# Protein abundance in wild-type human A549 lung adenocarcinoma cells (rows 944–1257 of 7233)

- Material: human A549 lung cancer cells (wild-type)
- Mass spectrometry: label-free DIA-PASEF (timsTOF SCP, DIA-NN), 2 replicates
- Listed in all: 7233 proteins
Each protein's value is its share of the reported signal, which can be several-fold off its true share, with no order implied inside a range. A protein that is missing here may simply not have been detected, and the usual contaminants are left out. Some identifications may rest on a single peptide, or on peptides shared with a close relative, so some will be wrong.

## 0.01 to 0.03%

- ABCE1
- ACAA2
- ACADM
- ACADSB
- ACBD3
- ACTR3
- ADGRF1
- ADRM1
- ADSS2
- AFG3L2
- AGFG1
- AHCYL2
- ALDH1B1
- ALDH7A1
- ANO2
- ANOS1
- ANXA6
- AP1G1
- AP2A2
- AP2M1
- API5
- APOO
- ARHGEF1
- ARMT1
- ASAH1
- ATL3
- ATP2A1
- ATP4A
- ATP5ME
- ATP6V1G1
- AUP1
- BCL2L1
- CACYBP
- CAMK2D
- CARHSP1
- CAV1
- CAVIN2
- CD44
- CD63
- CD9
- CHMP2A
- CHMP3
- CIAPIN1
- CMTM3
- CNKSR2
- COPS6
- COPZ1
- COX6C
- CPNE3
- CPT1A
- CRBN
- CRK
- CROCC
- CSDE1
- CTNNA1
- CTNNA2
- CTSZ
- CYB5R1
- CYFIP2
- DAD1
- DCTN2
- DDB2
- DDX17
- DDX24
- DERL1
- DIABLO
- DNM2
- DNPEP
- DPM1
- DPM3
- DPYSL3
- DTD1
- DTYMK
- DYNC1I2
- DYNC1LI1
- DYNC1LI2
- EEF1E1
- EIF2B1
- EIF3CL
- EIF3D
- EIF3F
- EIF3K
- EIF4G2
- EMC1
- EMC2
- ENSA
- EPB41L1
- ERLIN1
- ERP44
- ESD
- ESYT1
- ESYT2
- FDPS
- FLOT2
- FUBP3
- FUS
- FYN
- GAA
- GALE
- GATD3B
- GCHFR
- GCN1
- GFM1
- GFUS
- GLB1
- GMPR
- GMPR2
- GMPS
- GNA11
- GNAI2
- GNAI3
- GNB3
- GNPDA1
- GORASP2
- GPD2
- GPS1
- GRB2
- GSPT1
- GSPT2
- GSTK1
- H2AC20
- HDGF
- HEXA
- HNRNPA0
- HNRNPL
- HSD17B4
- HSPA4L
- IARS2
- ILF3
- IPO7
- IRAK2
- IST1
- ITPR1
- KDELR1
- KGD4
- KIF3B
- KTN1
- LAP3
- LARP1
- LBR
- LETM1
- LONP1
- LPP
- LRRFIP1
- LTN1
- LYN
- MAP7D1
- MAPK8IP3
- ME2
- MELTF
- MGST1
- MOGS
- MPC2
- MRPL12
- MRPL14
- MRPL37
- MRPL43
- MRPS15
- MRPS18A
- MRPS22
- MRPS25
- MRPS27
- MRPS28
- MRTO4
- MT-ND4
- MTHFD1L
- MVP
- MYH11
- NAA10
- NAA15
- NAA50
- NAGK
- NCLN
- NDUFA5
- NDUFB9
- NDUFS5
- NDUFV1
- NEDD4
- NENF
- NIN
- NME2P1
- NNT
- NT5C
- NTPCR
- NUDT19
- NUP160
- OCIAD1
- OXSR1
- PABPC3
- PAFAH1B3
- PAWR
- PDCD10
- PDCD6
- PEA15
- PGM2
- PGM3
- PHGDH
- PIK3CD-AS1
- PIR
- PITPNA
- PLD3
- PLOD2
- PNN
- POLDIP2
- POLR2A
- PON2
- PPCS
- PPFIBP1
- PPIL3
- PPP2CA
- PREB
- PRKAR2A
- PRKCA
- PRPF8
- PRPSAP2
- PSMA2
- PSMD4
- PSMD6
- PTBP3
- PTGES
- PTGES2
- PTPN11
- PUDP
- PUF60
- PYCR2
- QARS1
- QNG1
- RAB13
- RAB35
- RAC2
- RBM12
- RBM8A
- RCC2
- RER1
- RHEB
- RHOA
- RNASEH2C
- RNPEP
- RPL18A
- RPL36A
- RPS28
- RRM2B
- RSU1
- RTCB
- S100A13
- SARS1
- SARS2
- SCCPDH
- SCO1
- SCP2
- SDHB
- SDHD
- SEC22B
- SEC23A
- SEC61B
- SEL1L
- SEPTIN11
- SERBP1
- SERPINB8
- SGTA
- SIK3
- SLAIN1
- SLC16A1
- SLC16A3
- SLC25A24
- SLC7A11
- SNRNP200
- SNRNP40
- SNRPA1
- SNRPB
- SNX12
- SNX2
- SNX6
- SPAG9
- SPCS1
- SRP68
- SRP9
- SRPRB
- SRSF6
- STAT1
- STRAP
- SUGT1
- SULT2B1
- SYNCRIP
- TCHH
- TES
- TFAM
- THOP1
- TIMM17B
- TIMM44
- TIMM50
- TJP1
- TMCO1
- TMEM126A
- TMEM33
- TNPO1
- TOMM22
- TOMM70
- TRAM1
- TRIM28
- UBE2D3
- UBQLN1
- UFD1
- UGGT1
- USO1
- UTP15
- UTRN
- VARS1
- VPS26A
- XPO7
- YTHDF3
- ZNF207
- ZNF880
- ZZEF1